Proteins co-purifying with FLAG-tagged CCDC47 and TwinStrep-tagged SND3 from Chaetomium thermophilum membranes, compared with untagged wild-type membranes

SND3 belongs to the SRP-independent (SND) pathway that inserts membrane proteins into the endoplasmic reticulum. In the thermophilic fungus Chaetomium thermophilum it forms a ribosome-associated translocon together with the SEC61 channel, CCDC47 and TRAPα. Membranes from a strain carrying SND3 with a TwinStrep tag and CCDC47 with a FLAG tag were nuclease-treated, solubilised and purified on anti-FLAG resin. Membranes from untagged wild-type mycelium went through the same steps in parallel as the background control.

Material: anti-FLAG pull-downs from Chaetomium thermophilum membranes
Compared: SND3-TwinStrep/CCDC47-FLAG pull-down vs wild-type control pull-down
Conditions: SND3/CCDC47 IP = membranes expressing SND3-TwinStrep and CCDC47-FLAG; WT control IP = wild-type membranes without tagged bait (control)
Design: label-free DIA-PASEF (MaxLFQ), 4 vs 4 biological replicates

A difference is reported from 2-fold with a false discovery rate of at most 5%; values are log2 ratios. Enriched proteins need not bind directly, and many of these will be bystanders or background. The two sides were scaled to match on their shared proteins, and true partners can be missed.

Of 685 proteins compared, 124 were enriched.

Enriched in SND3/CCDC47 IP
CTHT_0013960 (Protein Asterix)	+3.1, 4/4 agree
CTHT_0001030 (Thioredoxin domain-containing protein)	+2.6, 4/4 agree
CTHT_0023090 (60S ribosomal protein L2-like protein)	+2.5, 4/4 agree
CTHT_0007360 (60S ribosomal protein L26-like protein)	+2.4, 4/4 agree
CTHT_0032780 (Squalene monooxygenase)	+2.3, 4/4 agree
CTHT_0008630 (Dolichyl-phosphate-mannose--protein mannosyltransferase)	+2.3, 4/4 agree
CTHT_0055290 (3-hydroxy-3-methylglutaryl coenzyme A reductase)	+2.3, 4/4 agree
CTHT_0060120 (Uncharacterized protein)	+2.2, 4/4 agree
CTHT_0009550 (HMG box domain-containing protein)	+2.2, 4/4 agree
CTHT_0070250 (Putative 60S ribosomal protein)	+2.1, 4/4 agree
CTHT_0070190 (1-acyl-sn-glycerol-3-phosphate acyltransferase)	+2.1, 4/4 agree
CTHT_0011760 (60S ribosomal protein l21-like protein)	+2.0, 4/4 agree
CTHT_0006480 (YAG7-like dimerisation domain-containing protein)	+1.9, 4/4 agree
CTHT_0007540 (Putative inorganic phosphate transporter protein)	+1.9, 4/4 agree
CTHT_0051400 (Multiprotein-bridging factor 1)	+1.8, 4/4 agree
CTHT_0020030 (Uncharacterized protein)	+1.8, 4/4 agree
CTHT_0002100 (Ribosomal protein L15)	+1.8, 4/4 agree
CTHT_0071430 (Ribosomal protein l34-like protein)	+1.8, 4/4 agree
CTHT_0054370 (protein-synthesizing GTPase)	+1.8, 4/4 agree
CTHT_0030150 (Nuclear segregation protein (Bfr1)-like protein)	+1.7, 4/4 agree
CTHT_0009120 (40S ribosomal protein s15-like protein)	+1.7, 4/4 agree
CTHT_0027780 (Putative TATA binding protein interacting protein)	+1.7, 4/4 agree
CTHT_0051270 (Initiation factor 2 beta-like protein)	+1.7, 4/4 agree
CTHT_0028810 (Signal recognition particle subunit SRP72)	+1.6, 4/4 agree
CTHT_0046540 (Putative mitochondrial outer membrane beta-barrel protein)	+1.6, 4/4 agree
CTHT_0070510 (Putative metal transporter protein)	+1.6, 4/4 agree
CTHT_0035110 (RNA polymerase II degradation factor 1)	+1.6, 4/4 agree
CTHT_0064900 (SH3b domain-containing protein)	+1.6, 4/4 agree
CTHT_0029880 (Uncharacterized protein)	+1.6, 4/4 agree
CTHT_0063180 (Hyaluronan/mRNA-binding protein domain-containing protein)	+1.6, 4/4 agree
CTHT_0026330 (Coatomer subunit delta)	+1.6, 4/4 agree
CTHT_0034860 (Coatomer subunit beta)	+1.6, 4/4 agree
CTHT_0062240 (C-8 sterol isomerase)	+1.5, 4/4 agree
CTHT_0045900 (C-1-tetrahydrofolate synthase-like protein)	+1.5, 4/4 agree
CTHT_0042550 (60S ribosomal protein L8)	+1.5, 4/4 agree
CTHT_0044100 (Putative SCP160 protein)	+1.5, 4/4 agree
CTHT_0056870 (Uncharacterized protein)	+1.5, 4/4 agree
CTHT_0011710 (Importin N-terminal domain-containing protein)	+1.5, 4/4 agree
CTHT_0014680 (ER membrane protein complex subunit 1)	+1.5, 4/4 agree
CTHT_0038510 (Putative transporter protein)	+1.5, 4/4 agree
CTHT_0035830 (Signal peptidase complex catalytic subunit SEC11)	+1.5, 4/4 agree
CTHT_0068530 (Ubiquitination network signaling protein)	+1.4, 4/4 agree
CTHT_0022690 (NADH-cytochrome b5 reductase)	+1.4, 4/4 agree
CTHT_0011540 (Dolichyl-phosphate-mannose--protein mannosyltransferase)	+1.4, 4/4 agree
CTHT_0012100 (Coatomer subunit gamma)	+1.4, 4/4 agree
CTHT_0023560 (Ribosomal protein)	+1.4, 4/4 agree
CTHT_0026110 (60S ribosomal protein L43-like protein)	+1.4, 4/4 agree
CTHT_0057550 (Uncharacterized protein)	+1.4, 4/4 agree
CTHT_0038490 (Translocation protein SEC62)	+1.4, 4/4 agree
CTHT_0042100 (Putative heat shock protein)	+1.3, 4/4 agree
CTHT_0032630 (Fatty acid hydroxylase domain-containing protein)	+1.3, 4/4 agree
CTHT_0038270 (Putative mRNA transport regulator (Mtr10) protein)	+1.3, 4/4 agree
CTHT_0066360 (Glutathione S-transferase-like protein)	+1.3, 4/4 agree
CTHT_m000310 (Cytochrome c oxidase subunit 2)	+1.3, 4/4 agree
CTHT_0046600 (F-box domain-containing protein)	+1.3, 4/4 agree
CTHT_0055800 (isocitrate dehydrogenase (NAD(+)))	+1.3, 4/4 agree
CTHT_0008010 (Putative heat shock protein)	+1.2, 4/4 agree
CTHT_0037490 (Coatomer subunit beta')	+1.2, 4/4 agree
CTHT_0027220 (MAPEG family protein)	+1.2, 4/4 agree
CTHT_0015330 (ADP/ATP translocase)	+1.2, 4/4 agree
CTHT_0036250 (Ergosterol biosynthetic protein 28)	+1.2, 4/4 agree
CTHT_0049000 (Coatomer subunit alpha)	+1.2, 4/4 agree
CTHT_0011850 (Ribosomal protein L37)	+1.2, 4/4 agree
CTHT_0025290 (Mitochondrial import inner membrane translocase subunit TIM14)	+1.2, 4/4 agree
CTHT_0022330 (Hyaluronan/mRNA-binding protein domain-containing protein)	+1.2, 4/4 agree
CTHT_0067510 (60S ribosomal protein L28-like protein)	+1.2, 4/4 agree
CTHT_0044210 (Putative elongation factor)	+1.1, 4/4 agree
CTHT_0002220 (peptidyl-tRNA hydrolase)	+1.1, 4/4 agree
CTHT_0025970 (Uncharacterized protein)	+1.1, 4/4 agree
CTHT_0027280 (Putative cell division control protein)	+1.1, 4/4 agree
CTHT_0013140 (SET domain-containing protein)	+1.1, 4/4 agree
CTHT_0070090 (40S ribosomal protein S22-like protein)	+1.1, 4/4 agree
CTHT_0005340 (40S ribosomal protein S6)	+1.0, 4/4 agree
CTHT_0062650 (Uncharacterized protein)	+1.0, 4/4 agree
CTHT_0023650 (60S ribosomal protein L25-like protein)	+1.0, 4/4 agree
CTHT_0012210 (Elongation factor 1-alpha)	+1.0, 4/4 agree

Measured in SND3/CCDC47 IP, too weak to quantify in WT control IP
CTHT_0055350 (60S ribosomal protein L44-like protein)	4/4 replicates
CTHT_0013520 (ER membrane protein complex subunit 10)	4/4 replicates
CTHT_0028300 (Stress-associated endoplasmic reticulum protein)	4/4 replicates
CTHT_0025560 (Single-stranded DNA-binding protein)	4/4 replicates
CTHT_0054700 (Uncharacterized protein)	4/4 replicates
CTHT_0065510 (Uncharacterized protein)	4/4 replicates
CTHT_0007400 (Uncharacterized protein)	4/4 replicates
CTHT_0062250 (Putative exosome 3'->5 protein)	4/4 replicates
CTHT_0070290 (DUF2423 domain-containing protein)	4/4 replicates
CTHT_0048130 (HIG1 domain-containing protein)	4/4 replicates
CTHT_0019590 (Fatty acid hydroxylase domain-containing protein)	4/4 replicates
CTHT_0010550 (Mitochondrial ribosomal protein s24-like protein)	4/4 replicates
CTHT_0001860 (Steroid 5-alpha reductase C-terminal domain-containing protein)	4/4 replicates
CTHT_0039480 (ER membrane protein complex subunit 4)	4/4 replicates
CTHT_0024350 (NADH-ubiquinone oxidoreductase B15 subunit)	4/4 replicates
CTHT_0047210 (CCHC-type domain-containing protein)	4/4 replicates
CTHT_0059260 (J domain-containing protein)	4/4 replicates
CTHT_0048470 (Mitogen-activated protein kinase)	4/4 replicates
CTHT_0013550 (Uncharacterized protein)	4/4 replicates
CTHT_0003210 (UDP-N-acetylglucosamine transporter-like protein)	4/4 replicates
CTHT_0017440 (Uncharacterized protein)	4/4 replicates
CTHT_0005770 (Protein arginine N-methyltransferase)	4/4 replicates
CTHT_0029760 (sterol 22-desaturase)	4/4 replicates
CTHT_0072900 (Putative ubiquitin-protein)	4/4 replicates
CTHT_0023960 (Uncharacterized protein)	4/4 replicates
CTHT_0073050 (Putative ER to golgi transport protein)	4/4 replicates
CTHT_0032850 (Oxidoreductase-like protein)	4/4 replicates
CTHT_0035090 (Putative heme binding protein)	4/4 replicates
CTHT_0066940 (Delta(24(24(1)))-sterol reductase)	4/4 replicates
CTHT_0006950 (Ceramide very long chain fatty acid hydroxylase)	4/4 replicates
CTHT_0017250 (Phosphoketolase-like protein)	4/4 replicates
CTHT_m000390 (Cytochrome b)	4/4 replicates
CTHT_0048610 (Uncharacterized protein)	4/4 replicates
CTHT_0066540 (Derlin)	4/4 replicates
CTHT_0004450 (UNC-45/Cro1/She4 central domain-containing protein)	4/4 replicates
CTHT_0008440 (Small EDRK-rich factor-like N-terminal domain-containing protein)	4/4 replicates
CTHT_0047350 (Oligosaccharide translocation protein RFT1)	4/4 replicates
CTHT_0062310 (Uncharacterized protein)	4/4 replicates
CTHT_0043780 (Splicing factor srp2-like protein)	4/4 replicates
CTHT_0068080 (Ubiquitin-like domain-containing protein)	4/4 replicates
CTHT_0038600 (Reticulon-like protein)	4/4 replicates
CTHT_0073800 (Putative recessive suppressor of secretory protein)	4/4 replicates
CTHT_0028430 (Glycogen [starch] synthase)	4/4 replicates
CTHT_0026990 (Uncharacterized protein)	4/4 replicates
CTHT_0054180 (TUG ubiquitin-like domain-containing protein)	4/4 replicates
CTHT_0064890 (Uncharacterized protein)	4/4 replicates
CTHT_0073420 (Sorting nexin-4)	4/4 replicates
CTHT_0028250 (Protein transport protein SEC22)	4/4 replicates

Protein Asterix is the most strongly enriched protein; its metazoan counterpart partners with CCDC47 in the multipass translocon. Many 60S ribosomal proteins and ER membrane proteins co-purify, including EMC10, a stress-associated ER protein (the RAMP4 homologue), RFT1 and sterol-synthesis enzymes, which fits a ribosome-bound ER complex.